## Ndufs1 (NADH-ubiquinone oxidoreductase 75 kDa subunit, mitochondrial) in Rattus norvegicus

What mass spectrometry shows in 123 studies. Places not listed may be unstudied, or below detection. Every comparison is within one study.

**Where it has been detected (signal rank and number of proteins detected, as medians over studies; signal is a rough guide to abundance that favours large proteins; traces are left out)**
- left ventricle: rank 23 of 5400 (1 study)
- heart ventricle: rank 31 of 2100 (1 study)
- right atrium: rank 51 of 5700 (1 study)
- heart left ventricle: rank 38 of 3000 (6 studies, 21 to 82)
- right ventricle: rank 46 of 3200 (2 studies, 40 to 52)
- left atrium: rank 63 of 5600 (1 study)
- lateral septum: rank 72 of 3800 (1 study)
- heart: rank 62 of 2100 (14 studies, middle half 38 to 81)
- spermatocytes: rank 110 of 4300 (1 study)
- visual cortex: rank 76 of 1900 (1 study)
- medial amygdala: rank 120 of 4500 (1 study)
- kidney tubules: rank 150 of 5900 (1 study)
- hippocampus: rank 130 of 4000 (11 studies, middle half 120 to 160)
- Sertoli cells: rank 140 of 4400 (1 study)
- cerebellar white matter: rank 160 of 4900 (1 study)
- cardiomyocytes: rank 130 of 3500 (4 studies, 41 to 230)
- cardiomyocyte-neuron co-culture: rank 110 of 2500 (1 study)
- cerebellum molecular layer: rank 160 of 5100 (1 study)
- medial prefrontal cortex: rank 150 of 4500 (1 study)
- neurointermediate lobe of pituitary: rank 200 of 7400 (2 studies, 180 to 230)
- neocortex: rank 140 of 3300 (1 study)
- atrial cardiomyocytes: rank 160 of 4400 (1 study)
- spermatids: rank 170 of 4200 (1 study)
- nucleus accumbens: rank 220 of 5900 (2 studies, 130 to 300)
- plantaris muscle: rank 99 of 1100 (1 study)
- kidney: rank 190 of 4000 (6 studies, 140 to 360)
- skeletal muscle: rank 160 of 2600 (2 studies)
- cochlea: rank 140 of 2000 (1 study)
- brain: rank 190 of 3200 (9 studies, middle half 160 to 240)
- spinal cord: rank 240 of 5500 (4 studies, 23 to 660)
- glomerulus: rank 260 of 6200 (1 study)
- muscle: rank 130 of 1400 (1 study)
- cortical neurons: rank 200 of 3300 (2 studies, 190 to 210)
- biotube graft: rank 150 of 1600 (1 study)
- tibialis anterior muscle: rank 96 of 640 (1 study)
- oligodendrocyte precursor cells: rank 230 of 3400 (1 study)
- primitive heart tube: rank 330 of 7100 (1 study)
- trigeminal ganglion: rank 280 of 4800 (1 study)
- gastrocnemius muscle: rank 82 of 400 (1 study)
- frontal cortex: rank 310 of 5800 (2 studies, 180 to 450)
- spinal dorsal horn: rank 190 of 1700 (1 study)
- cerebral cortex: rank 300 of 3900 (1 study)
- INS-1E cells: rank 390 of 6300 (2 studies, 210 to 560)
- ependymal cells: rank 190 of 1100 (1 study)
- submandibular gland: rank 380 of 4700 (1 study)
- prostate: rank 350 of 3900 (1 study)
- colon: rank 250 of 1800 (1 study)
- liver: rank 350 of 3000 (14 studies, middle half 270 to 460)
- heart primordium: rank 590 of 7200 (1 study)
- INS-1 cells: rank 510 of 5000 (1 study)
- INS-1 832/13 cells: rank 430 of 3200 (1 study)
- cultured neuronal cells: rank 700 of 6300 (1 study)
- retina: rank 170 of 350 (1 study)
- testis: rank 530 of 3000 (4 studies, 510 to 710)
- R28 cells: rank 630 of 4200 (1 study)
- cardiac fibroblasts: rank 520 of 2800 (1 study)
- ovary: rank 490 of 2400 (1 study)
- primary hepatocytes: rank 470 of 2200 (1 study)
- RCS cells: rank 630 of 3400 (1 study)
- astrocytes: rank 510 of 2200 (2 studies, 470 to 560)
- bone marrow mesenchymal stromal cells: rank 1000 of 7300 (1 study)
- liver microtissues: rank 360 of 880 (1 study)
- lung: rank 860 of 5100 (3 studies, 650 to 1100)
- C6 cells: rank 450 of 1100 (2 studies, 380 to 530)
- NR8383 cells: rank 1300 of 6000 (1 study)
- thymus: rank 1000 of 3800 (1 study)
- PC12 cells: rank 1000 of 3600 (1 study)
- spleen: rank 1000 of 2600 (1 study)
- NR8383 macrophages: rank 770 of 1300 (1 study)
- blood: rank 920 of 1400 (1 study)

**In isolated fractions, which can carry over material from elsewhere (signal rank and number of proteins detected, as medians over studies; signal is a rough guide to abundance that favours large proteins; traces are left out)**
- right ventricle, mitochondria: rank 12 of 2500 (1 study)
- heart, mitochondria: rank 9 of 790 (1 study)
- kidney, mitochondria: rank 10 of 810 (1 study)
- hippocampus, synaptosomes: rank 24 of 2100 (1 study)
- prefrontal cortex, synaptosomes: rank 29 of 1800 (1 study)
- hippocampus, synaptoneurosomes: rank 54 of 3800 (1 study)
- INS-1E cells, nucleus: rank 110 of 9300 (1 study)
- frontal cortex, synaptosomes: rank 100 of 6700 (1 study)
- striatum, membranes: rank 79 of 2400 (1 study)
- cultured neurons, membranes: rank 81 of 2300 (1 study)
- cardiomyocytes, membranes and myofilaments: rank 88 of 1500 (1 study)
- L6 myoblasts, membranes: rank 220 of 6200 (1 study)
- liver, microsomes: rank 270 of 5400 (1 study)
- INS-1E cells, membranes: rank 470 of 9300 (1 study)
- spermatids, manchette: rank 280 of 1700 (1 study)

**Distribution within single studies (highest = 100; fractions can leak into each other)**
- left ventricle 100, right ventricle 54, left atrium 35, right atrium 33
- heart 100, skeletal muscle 39, brain 20, kidney 20, down to lung 2
- kidney 100, skeletal muscle 90, testis 18, lung 10
- kidney 100, brain 94, liver 48, testis 32
- tumor cell spheroids 100, microvascular fragment spheroids 49
- fractions of INS-1E cells: nucleus 100, membranes 15, whole 11, cytoplasm 1

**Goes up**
- precision-cut liver slices from adult Wistar rats cultured ex vivo; collagenase plus benzonase (24 h) vs untreated: 1.6× (n=3)

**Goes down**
- heart tissue of rats; 15 days vs day of myocardial infarction, untreated: 1.5× (n=3)
- lungs of neonatal rats; bronchopulmonary dysplasia model with vehicle vs sham: 1.6× (n=6)
- neonatal rat ventricular myocytes in culture; Tbx18 transduction vs GFP transduction: 1.3× (n=5)

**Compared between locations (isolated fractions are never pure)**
- Rattus norvegicus; brain vs liver: 2× higher (n=3)
- Rattus norvegicus; cardiac fibroblasts vs cardiomyocytes: 3.5× lower (n=3)
- Rattus norvegicus INS-1E cells; cytoplasm vs total lysate: 69× lower (n=3)
- Rattus norvegicus INS-1E cells; nucleus vs total lysate: 8.4× higher (n=3)
- Rattus norvegicus; kidney vs lung: 12× higher (n=8, technical repeats)
- Rattus norvegicus; kidney vs liver: 2× higher (n=3)
- Rattus norvegicus; tubules vs glomeruli, after ex vivo perifusion: 2.5× higher (n=3)
- heart tissue of rats; left atrium vs left ventricle: 2.9× lower (n=3)
- Rattus norvegicus; liver vs brain: 2.5× lower (n=8, technical repeats)
- Rattus norvegicus; lung vs kidney: 11× lower (n=4)
- Rattus norvegicus; skeletal muscle vs liver, both fresh frozen: 6.6× higher (n=4)
- Rattus norvegicus; skeletal muscle vs heart: 2.1× lower (n=8, technical repeats)
- Rattus norvegicus; testis vs kidney: 5.5× lower (n=4)